== Candida albicans GCF1 (Gcf1p) ==

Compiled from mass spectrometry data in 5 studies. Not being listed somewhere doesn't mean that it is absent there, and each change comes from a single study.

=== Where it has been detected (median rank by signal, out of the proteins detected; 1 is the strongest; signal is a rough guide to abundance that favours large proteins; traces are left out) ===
  cultured cells [rank 930 of 3600 (3 studies, 840 to 1100)]
  bone marrow-derived macrophages (Mus musculus with Candida albicans) [rank 3300 of 9300 (1 study)]

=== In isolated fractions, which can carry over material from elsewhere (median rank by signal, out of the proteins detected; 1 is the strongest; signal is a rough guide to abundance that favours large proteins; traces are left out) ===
  cultured cells, mitochondria [rank 290 of 2000 (1 study)]